# RANBP2 E3 SUMO-protein ligase RanBP2, Bos taurus

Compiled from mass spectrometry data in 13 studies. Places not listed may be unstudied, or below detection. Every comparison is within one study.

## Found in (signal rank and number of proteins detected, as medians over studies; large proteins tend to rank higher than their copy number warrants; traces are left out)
• MDBK cells (Bos taurus with Caprine alphaherpesvirus 1) — rank 140 of 3100 (1 study)
• MDBK cells — rank 170 of 3100 (1 study)
• blastocyst — rank 720 of 2200 (2 studies, 500 to 940)
• anterior pituitary — rank 1000 of 3800 (1 study)
• testis — rank 1200 of 4400 (1 study)
• submandibular gland — rank 1300 of 3100 (1 study)
• arcuate nucleus — rank 1700 of 4300 (1 study)
• rumen epithelium — rank 1500 of 3000 (1 study)
• kidney — rank 2000 of 5200 (1 study)
• myoblasts — rank 1900 of 4800 (1 study)
• cumulus cells — rank 1400 of 2100 (1 study)
• granulosa cells — rank 2200 of 4100 (1 study)

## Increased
• blastocyst vs 8-12 cell stage, in pools of 4 in vivo-developed embryos from Holstein donor cows: quantified only in blastocyst (n=4)